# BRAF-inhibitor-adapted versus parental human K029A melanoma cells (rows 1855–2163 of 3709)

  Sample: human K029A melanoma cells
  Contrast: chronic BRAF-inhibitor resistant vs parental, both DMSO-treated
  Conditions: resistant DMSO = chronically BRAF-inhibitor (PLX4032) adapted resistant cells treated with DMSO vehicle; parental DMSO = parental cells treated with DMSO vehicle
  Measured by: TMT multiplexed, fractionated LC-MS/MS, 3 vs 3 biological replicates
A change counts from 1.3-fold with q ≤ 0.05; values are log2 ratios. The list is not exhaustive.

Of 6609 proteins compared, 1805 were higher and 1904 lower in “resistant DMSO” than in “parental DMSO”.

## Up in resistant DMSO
  HMBS (Porphobilinogen deaminase); +0.8
  SLC3A2 (Amino acid transporter heavy chain SLC3A2); +0.8
  ARHGEF1 (Rho guanine nucleotide exchange factor 1); +0.8
  TNPO2 (Transportin-2); +0.8
  PHF23 (PHD finger protein 23); +0.8
  DPH2 (2-(3-amino-3-carboxypropyl)histidine synthase subunit 2); +0.8
  NDUFA8 (NADH dehydrogenase [ubiquinone] 1 alpha subcomplex subunit 8); +0.8
  SUPT16H (FACT complex subunit SPT16); +0.8
  RRP12 (RRP12-like protein); +0.8
  CCDC50 (Coiled-coil domain-containing protein 50); +0.8
  DOHH (Deoxyhypusine hydroxylase); +0.8
  ACTN1 (Alpha-actinin-1); +0.8
  USP10 (Ubiquitin carboxyl-terminal hydrolase 10); +0.8
  NSMCE4A (Non-structural maintenance of chromosomes element 4 homolog A); +0.8
  MCM5 (DNA replication licensing factor MCM5); +0.8
  ADAT1 (tRNA-specific adenosine deaminase 1); +0.8
  GINS3 (DNA replication complex GINS protein PSF3); +0.8
  CLOCK (Circadian locomoter output cycles protein kaput); +0.8
  GRPEL2 (GrpE protein homolog 2, mitochondrial); +0.8
  GABPA (GA-binding protein alpha chain); +0.8
  DPYSL3 (Dihydropyrimidinase-related protein 3); +0.8
  ZNF655 (Zinc finger protein 655); +0.8
  TTC19 (Tetratricopeptide repeat protein 19, mitochondrial); +0.8
  NBN (Nibrin); +0.8
  EXOSC1 (Exosome complex component CSL4); +0.8
  ZNF646 (Zinc finger protein 646); +0.8
  GOLPH3L (Golgi phosphoprotein 3-like); +0.8
  GINS1 (DNA replication complex GINS protein PSF1); +0.8
  PPIL4 (Peptidyl-prolyl cis-trans isomerase-like 4); +0.8
  UBXN1 (UBX domain-containing protein 1); +0.8
  NIP7 (60S ribosome subunit biogenesis protein NIP7 homolog); +0.8
  KAT2A (Histone acetyltransferase KAT2A); +0.7
  AFG2A (ATPase family gene 2 protein homolog A); +0.7
  ATPAF2 (ATP synthase mitochondrial F1 complex assembly factor 2); +0.7
  NRBP1 (Nuclear receptor-binding protein); +0.7
  PLPP2 (Phospholipid phosphatase 2); +0.7
  ASNS (Asparagine synthetase [glutamine-hydrolyzing]); +0.7
  RUVBL1 (RuvB-like 1); +0.7
  MRPS12 (Small ribosomal subunit protein uS12m); +0.7
  CLPB (Caseinolytic peptidase B protein homolog); +0.7
  PRMT9 (Protein arginine N-methyltransferase 9); +0.7
  ARFIP1 (Arfaptin-1); +0.7
  VMA21 (Vacuolar ATPase assembly integral membrane protein VMA21); +0.7
  MAP3K4 (Mitogen-activated protein kinase kinase kinase 4); +0.7
  AMPD2 (AMP deaminase 2); +0.7
  SSBP1 (Single-stranded DNA-binding protein, mitochondrial); +0.7
  NSMCE1 (Non-structural maintenance of chromosomes element 1 homolog); +0.7
  MPDZ (Multiple PDZ domain protein); +0.7
  ADK (Adenosine kinase); +0.7
  HPRT1 (Hypoxanthine-guanine phosphoribosyltransferase); +0.7
  DUS4L (tRNA-dihydrouridine(20a/20b) synthase [NAD(P)+]-like); +0.7
  TRIP10 (Cdc42-interacting protein 4); +0.7
  CEP44 (Centrosomal protein of 44 kDa); +0.7
  GTPBP3 (5-taurinomethyluridine-[tRNA] synthase subunit GTPB3, mitochondrial); +0.7
  XRCC4 (DNA repair protein XRCC4); +0.7
  ASB3 (Ankyrin repeat and SOCS box protein 3); +0.7
  ITGB5 (Integrin beta-5); +0.7
  SYNCRIP (Heterogeneous nuclear ribonucleoprotein Q); +0.7
  DPH5 (Diphthine methyl ester synthase); +0.7
  COA5 (Cytochrome c oxidase assembly factor 5); +0.7
  MYO19 (Unconventional myosin-XIX); +0.7
  SIRT1 (NAD-dependent protein deacetylase sirtuin-1); +0.7
  NAT14 (Probable N-acetyltransferase 14); +0.7
  AGRN (Agrin); +0.7
  CAST (Calpastatin); +0.7
  FMC1 (Protein FMC1 homolog); +0.7
  RPS6KB1 (Ribosomal protein S6 kinase beta-1); +0.7
  ARMC6 (Armadillo repeat-containing protein 6); +0.7
  SNAPC1 (snRNA-activating protein complex subunit 1); +0.7
  KATNA1 (Katanin p60 ATPase-containing subunit A1); +0.7
  SLC52A2 (Solute carrier family 52, riboflavin transporter, member 2); +0.7
  GBE1 (1,4-alpha-glucan-branching enzyme); +0.7
  AAR2 (Protein AAR2 homolog); +0.7
  EAPP (E2F-associated phosphoprotein); +0.7
  SAMD1 (Sterile alpha motif domain-containing protein 1); +0.7
  BUD13 (BUD13 homolog); +0.7
  STAU1 (Double-stranded RNA-binding protein Staufen homolog 1); +0.7
  EXOSC2 (Exosome complex component RRP4); +0.7
  UBE2S (Ubiquitin-conjugating enzyme E2 S); +0.7
  PYGB (Glycogen phosphorylase, brain form); +0.7
  UBE2C (Ubiquitin-conjugating enzyme E2 C); +0.7
  SFXN2 (Sideroflexin-2); +0.7
  CD2BP2 (CD2 antigen cytoplasmic tail-binding protein 2); +0.7
  MAP2K1 (Dual specificity mitogen-activated protein kinase kinase 1); +0.7
  CTPS1 (CTP synthase 1); +0.7
  NAA50 (N-alpha-acetyltransferase 50); +0.7
  GNAS (Guanine nucleotide-binding protein G(s) subunit alpha isoforms XLas); +0.7
  EPHB4 (Ephrin type-B receptor 4); +0.7
  WDR3 (WD repeat-containing protein 3); +0.7
  MED27 (Mediator of RNA polymerase II transcription subunit 27); +0.7
  EXOSC7 (Exosome complex component RRP42); +0.7
  SGF29 (SAGA-associated factor 29); +0.7
  RARS1 (Arginine--tRNA ligase, cytoplasmic); +0.7
  METAP1 (Methionine aminopeptidase 1); +0.7
  YJU2 (Splicing factor YJU2); +0.7
  SPICE1 (Spindle and centriole-associated protein 1); +0.7
  MOCOS (Molybdenum cofactor sulfurase); +0.7
  MAGEA6 (Melanoma-associated antigen 6); +0.7
  RPIA (Ribose-5-phosphate isomerase); +0.7
  MRPL30 (Large ribosomal subunit protein uL30m); +0.7
  RUVBL2 (RuvB-like 2); +0.7
  EXOSC10 (Exosome complex component 10); +0.7
  C6orf120 (UPF0669 protein C6orf120); +0.7
  CEP41 (Centrosomal protein of 41 kDa); +0.7
  ORC6 (Origin recognition complex subunit 6); +0.7
  RFTN1 (Raftlin); +0.7
  HECTD1 (E3 ubiquitin-protein ligase HECTD1); +0.7
  STXBP3 (Syntaxin-binding protein 3); +0.7
  ACAA2 (3-ketoacyl-CoA thiolase, mitochondrial); +0.7
  ZKSCAN1 (Zinc finger protein with KRAB and SCAN domains 1); +0.7
  DERL3 (Derlin-3); +0.7
  RAPH1 (Ras association (RalGDS/AF-6) and pleckstrin homology domains 1, isoform CRA_b); +0.7
  PRKAA1 (5'-AMP-activated protein kinase catalytic subunit alpha-1); +0.7
  EXOSC4 (Exosome complex component RRP41); +0.7
  C16orf87 (UPF0547 protein C16orf87); +0.7
  MED29 (Intersex-like (Drosophila)); +0.7
  HAUS7 (HAUS augmin-like complex subunit 7); +0.7
  FABP5 (Fatty acid-binding protein 5); +0.7
  TRIM28 (Transcription intermediary factor 1-beta); +0.7
  MB21D2 (Nucleotidyltransferase MB21D2); +0.7
  IFT81 (Intraflagellar transport protein 81 homolog); +0.7
  CBL (E3 ubiquitin-protein ligase CBL); +0.7
  PHF3 (PHD finger protein 3); +0.7
  TMEM165 (Putative divalent cation/proton antiporter TMEM165); +0.7
  AIP (AH receptor-interacting protein); +0.7
  BOLA2 (BolA-like protein 2); +0.7
  MTMR9 (Myotubularin-related protein 9); +0.7
  FIBP (Acidic fibroblast growth factor intracellular-binding protein); +0.7
  PET100 (Protein PET100 homolog, mitochondrial); +0.7
  NAXD (ATP-dependent (S)-NAD(P)H-hydrate dehydratase); +0.7
  ZNF724 (Zinc finger protein 724); +0.7
  HCCS (Holocytochrome c-type synthase); +0.7
  NFIB (Nuclear factor 1); +0.7
  MYO1C (Unconventional myosin-Ic); +0.7
  MPHOSPH8 (M-phase phosphoprotein 8); +0.7
  KLC2 (Kinesin light chain 2); +0.7
  LHFPL2 (LHFPL tetraspan subfamily member 2 protein); +0.7
  PKN1 (Serine/threonine-protein kinase N1); +0.7
  RELT (Tumor necrosis factor receptor superfamily member 19L); +0.7
  GNA12 (Guanine nucleotide-binding protein subunit alpha-12); +0.7
  RAP1A (Ras-related protein Rap-1A); +0.7
  LETMD1 (LETM1 domain-containing protein 1); +0.7
  DUSP4 (Dual specificity protein phosphatase 4); +0.7
  TIPIN (TIMELESS-interacting protein); +0.7
  HAUS5 (HAUS augmin-like complex subunit 5); +0.7
  PGLS (6-phosphogluconolactonase); +0.7
  NEURL4 (Neuralized-like protein 4); +0.7
  ALG13 (UDP-N-acetylglucosamine transferase subunit ALG13); +0.7
  PDCD4 (Programmed cell death protein 4); +0.7
  SLK (STE20-like serine/threonine-protein kinase); +0.7
  TENT4A (Terminal nucleotidyltransferase 4A); +0.7
  NSMCE3 (Non-structural maintenance of chromosomes element 3 homolog); +0.7
  CDCA7L (Cell division cycle-associated 7-like protein); +0.7
  KDM2A (Lysine-specific demethylase 2A); +0.7

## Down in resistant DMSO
  PTGES2 (Prostaglandin E synthase 2); -0.9
  NUP50 (Nuclear pore complex protein Nup50); -0.9
  ATG9A (Autophagy-related protein 9A); -0.9
  UBE2L3 (Ubiquitin-conjugating enzyme E2 L3); -0.9
  CLIP1 (CAP-Gly domain-containing linker protein 1); -0.9
  ZNF608 (Zinc finger protein 608); -0.9
  SYNJ1 (Synaptojanin-1); -0.9
  BNIP2 (BCL2/adenovirus E1B 19 kDa protein-interacting protein 2); -0.9
  MAPK14 (Mitogen-activated protein kinase 14); -0.9
  YWHAH (14-3-3 protein eta); -0.9
  FKBP9 (Peptidyl-prolyl cis-trans isomerase FKBP9); -0.9
  ACSL3 (Fatty acid CoA ligase Acsl3); -0.9
  ASNSD1 (Asparagine synthetase domain-containing protein 1); -0.9
  NDUFA6 (NADH dehydrogenase [ubiquinone] 1 alpha subcomplex subunit 6); -0.9
  SFMBT1 (Scm-like with four MBT domains protein 1); -0.9
  SERGEF (Secretion-regulating guanine nucleotide exchange factor); -0.9
  SLC9A6 (Sodium/hydrogen exchanger 6); -0.9
  ACAD9 (Complex I assembly factor ACAD9, mitochondrial); -0.9
  HEATR5A (HEAT repeat-containing protein 5A); -0.9
  TMED10 (Transmembrane emp24 domain-containing protein 10); -0.9
  RAB8B (Ras-related protein Rab-8B); -0.9
  VPS13A (Intermembrane lipid transfer protein VPS13A); -0.9
  RBM19 (Probable RNA-binding protein 19); -0.9
  ECI2 (Enoyl-CoA delta isomerase 2); -0.9
  ZNF451 (E3 SUMO-protein ligase ZNF451); -0.9
  GUSB (Beta-glucuronidase); -0.9
  ATP5F1B (ATP synthase F(1) complex subunit beta, mitochondrial); -0.9
  DENND10P1 (Putative DENN domain-containing protein 10 B); -0.9
  TMEM110-MUSTN1 (TMEM110-MUSTN1 readthrough); -0.9
  LEMD2 (LEM domain-containing protein 2); -0.8
  CERT1 (Ceramide transfer protein); -0.8
  ATP5PB (ATP synthase peripheral stalk subunit b, mitochondrial); -0.8
  OAT (Ornithine aminotransferase, mitochondrial); -0.8
  TUBB6 (Tubulin beta-6 chain); -0.8
  C1orf198 (Uncharacterized protein C1orf198); -0.8
  ARV1 (Protein ARV1); -0.8
  WDR26 (WD repeat-containing protein 26); -0.8
  ABHD6 (Monoacylglycerol lipase ABHD6); -0.8
  CHID1 (Chitinase domain-containing protein 1); -0.8
  ADAM10 (Disintegrin and metalloproteinase domain-containing protein 10); -0.8
  FCHSD1 (F-BAR and double SH3 domains protein 1); -0.8
  B2M (Beta-2-microglobulin); -0.8
  PINX1 (PIN2/TERF1-interacting telomerase inhibitor 1); -0.8
  SLC16A3 (Monocarboxylate transporter 4); -0.8
  NFX1 (Transcriptional repressor NF-X1); -0.8
  SNX11 (Sorting nexin-11); -0.8
  TSN (Translin); -0.8
  AKT3 (RAC-gamma serine/threonine-protein kinase); -0.8
  PIK3CB (Phosphatidylinositol 4,5-bisphosphate 3-kinase catalytic subunit beta isoform); -0.8
  AP1AR (AP-1 complex-associated regulatory protein); -0.8
  EIF2AK3 (Eukaryotic translation initiation factor 2-alpha kinase 3); -0.8
  GID8 (Glucose-induced degradation protein 8 homolog); -0.8
  B3GAT3 (Galactosylgalactosylxylosylprotein 3-beta-glucuronosyltransferase 3); -0.8
  PLCG1 (1-phosphatidylinositol 4,5-bisphosphate phosphodiesterase gamma-1); -0.8
  RHOG (Rho-related GTP-binding protein RhoG); -0.8
  NDE1 (Nuclear distribution protein nudE homolog 1); -0.8
  TBC1D2B (TBC1 domain family member 2B); -0.8
  CUL9 (Cullin-9); -0.8
  FANCA (Fanconi anemia group A protein); -0.8
  VPS18 (Vacuolar protein sorting-associated protein 18 homolog); -0.8
  OSGEPL1 (tRNA N6-adenosine threonylcarbamoyltransferase, mitochondrial); -0.8
  KIF23 (Kinesin-like protein KIF23); -0.8
  CHEK2 (Serine/threonine-protein kinase Chk2); -0.8
  GDAP2 (Ganglioside-induced differentiation-associated protein 2); -0.8
  SNX4 (Sorting nexin-4); -0.8
  BDH2 (Dehydrogenase/reductase SDR family member 6); -0.8
  HMGCL (Hydroxymethylglutaryl-CoA lyase, mitochondrial); -0.8
  DCUN1D1 (DCN1-like protein 1); -0.8
  FBXO7 (F-box only protein 7); -0.8
  RACGAP1 (Rac GTPase-activating protein 1); -0.8
  LPP (Lipoma-preferred partner); -0.8
  CHSY3 (Chondroitin sulfate synthase 3); -0.8
  HDHD5 (Haloacid dehalogenase-like hydrolase domain-containing 5); -0.8
  FKBP11 (Peptidyl-prolyl cis-trans isomerase FKBP11); -0.8
  LONP1 (Lon protease homolog, mitochondrial); -0.8
  POLRMT (DNA-directed RNA polymerase, mitochondrial); -0.8
  FER (Tyrosine-protein kinase Fer); -0.8
  GMNN (Geminin); -0.8
  MIPEP (Mitochondrial intermediate peptidase); -0.8
  RAB1A (Ras-related protein Rab-1A); -0.8
  MTMR3 (Phosphatidylinositol-3,5-bisphosphate 3-phosphatase MTMR3); -0.8
  TMED2 (Transmembrane emp24 domain-containing protein 2); -0.8
  GPR180 (Integral membrane protein GPR180); -0.8
  PHF1 (PHD finger protein 1); -0.8
  RDH13 (Retinol dehydrogenase 13); -0.8
  LZTS2 (Leucine zipper putative tumor suppressor 2); -0.8
  RNF149 (E3 ubiquitin-protein ligase RNF149); -0.8
  CHD2 (Chromodomain-helicase-DNA-binding protein 2); -0.8
  FYCO1 (FYVE and coiled-coil domain-containing protein 1); -0.8
  CREB1 (Cyclic AMP-responsive element-binding protein 1); -0.8
  STAT5B (Signal transducer and activator of transcription 5B); -0.8
  M6PR (Cation-dependent mannose-6-phosphate receptor); -0.8
  ACOX1 (Peroxisomal acyl-coenzyme A oxidase 1); -0.8
  PFKL (ATP-dependent 6-phosphofructokinase, liver type); -0.8
  ENPP1 (Ectonucleotide pyrophosphatase/phosphodiesterase family member 1); -0.8
  PSPH (Phosphoserine phosphatase); -0.8
  GRN (Progranulin); -0.8
  SCRN3 (Secernin-3); -0.8
  SELENOS (Selenoprotein S); -0.8
  CNTRL (Centriolin); -0.8
  ID3 (DNA-binding protein inhibitor ID-3); -0.8
  ALAS1 (5-aminolevulinate synthase, non-specific, mitochondrial); -0.8
  PIK3R2 (Phosphatidylinositol 3-kinase regulatory subunit beta); -0.8
  FAM118A (Protein FAM118A); -0.8
  TMBIM1 (Protein lifeguard 3); -0.8
  VARS2 (Valine--tRNA ligase, mitochondrial); -0.8
  SNX8 (Sorting nexin-8); -0.8
  PITRM1 (Presequence protease, mitochondrial); -0.8
  VDAC3 (Non-selective voltage-gated ion channel VDAC3); -0.8
  FLOT2 (Flotillin-2); -0.8
  ZC2HC1A (Zinc finger C2HC domain-containing protein 1A); -0.8
  SSH3 (Protein phosphatase Slingshot homolog 3); -0.8
  SLC25A30 (Kidney mitochondrial carrier protein 1); -0.8
  AMBRA1 (Activating molecule in BECN1-regulated autophagy protein 1); -0.8
  TMED4 (Transmembrane emp24 domain-containing protein 4); -0.8
  PPM1A (Protein phosphatase 1A); -0.8
  DNAJC10 (DnaJ homolog subfamily C member 10); -0.8
  ARPC1B (Actin-related protein 2/3 complex subunit 1B); -0.8
  AGPAT3 (1-acyl-sn-glycerol-3-phosphate acyltransferase gamma); -0.8
  SSX2IP (Afadin- and alpha-actinin-binding protein); -0.8
  MUL1 (Mitochondrial ubiquitin ligase activator of NFKB 1); -0.8
  EPB41L2 (Band 4.1-like protein 2); -0.8
  CBX8 (Chromobox protein homolog 8); -0.8
  L7N2F9 (V-SNARE coiled-coil homology domain-containing protein); -0.8
  AGTPBP1 (Cytosolic carboxypeptidase 1); -0.8
  DUS1L (tRNA-dihydrouridine(16/17) synthase [NAD(P)(+)]-like); -0.8
  TMEM9B (Transmembrane protein 9B); -0.8
  FKBP15 (Peptidylprolyl isomerase); -0.8
  DAAM1 (Disheveled-associated activator of morphogenesis 1); -0.8
  NPHP4 (Nephrocystin-4); -0.8
  ARPIN (Arpin); -0.8
  HIBCH (3-hydroxyisobutyryl-CoA hydrolase, mitochondrial); -0.8
  AUP1 (Lipid droplet-regulating VLDL assembly factor AUP1); -0.8
  COLGALT2 (Procollagen galactosyltransferase 2); -0.8
  ACO1 (Cytoplasmic aconitate hydratase); -0.8
  ATP5F1EP2 (ATP synthase subunit epsilon-like protein, mitochondrial); -0.8
  EXTL3 (Exostosin-like 3); -0.8
  SAMM50 (Sorting and assembly machinery component 50 homolog); -0.8
  TIMM50 (Mitochondrial import inner membrane translocase subunit TIM50); -0.8
  TMEM201 (Transmembrane protein 201); -0.8
  SGO2 (Shugoshin 2); -0.8
  HEXB (Beta-hexosaminidase subunit beta); -0.8
  EPS15 (Epidermal growth factor receptor substrate 15); -0.8
  ARSB (Arylsulfatase B); -0.8
  BAG2 (BAG family molecular chaperone regulator 2); -0.8
  PFKM (ATP-dependent 6-phosphofructokinase); -0.8
  PCM1 (Pericentriolar material 1 protein); -0.8
  ZC3H7B (Zinc finger CCCH domain-containing protein 7B); -0.8
  GBA1 (Lysosomal acid glucosylceramidase); -0.8
  NF1 (Neurofibromin); -0.8
  TSPAN9 (Tetraspanin); -0.8
  ZFAND6 (AN1-type zinc finger protein 6); -0.8
  ILK (Integrin-linked protein kinase); -0.8
  MIA3 (Transport and Golgi organization protein 1 homolog); -0.8
  AGTRAP (Type-1 angiotensin II receptor-associated protein); -0.8